rplL (50S ribosomal protein L7/L12), Citrobacter rodentium

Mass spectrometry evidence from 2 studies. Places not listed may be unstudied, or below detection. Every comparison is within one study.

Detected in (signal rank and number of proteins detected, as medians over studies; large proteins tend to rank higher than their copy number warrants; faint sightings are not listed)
- colon epithelium (Mus musculus with Citrobacter rodentium)	rank 2100 of 6300 (1 study)

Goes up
- EpCAM+ colonic epithelial cells sorted from distal colon of C57BL/6 mice; wild-type C. rodentium-attached cells (6 dpi) vs uninfected: 18× (n=3)
- EpCAM+ colonic epithelial cells sorted from distal colon of C57BL/6 mice; CRM12 C. rodentium-attached cells (6 dpi) vs uninfected: 6.2× (n=3)
- EpCAM+ colonic epithelial cells sorted from distal colon of C57BL/6 mice; C. rodentium-attached vs non-attached cells, wild-type infection at 6 dpi: 10× (n=3)
- EpCAM+ colonic epithelial cells sorted from distal colon of C57BL/6 mice; C. rodentium-attached vs non-attached cells, CRM12 infection at 6 dpi: 4.3× (n=3)